== KRT27, Keratin, type I cytoskeletal 27, Homo sapiens ==

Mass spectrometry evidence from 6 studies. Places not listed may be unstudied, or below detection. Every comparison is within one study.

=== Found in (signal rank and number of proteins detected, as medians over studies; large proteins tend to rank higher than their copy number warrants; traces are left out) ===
- saliva: no. 640 of 1000 (1 study)
- melanoma: no. 2200 of 7300 (1 study)
- skin: no. 1900 of 4700 (3 studies, 1800 to 2300)
- municipal wastewater influent (microbial community with Homo sapiens): no. 6200 of 9000 (1 study)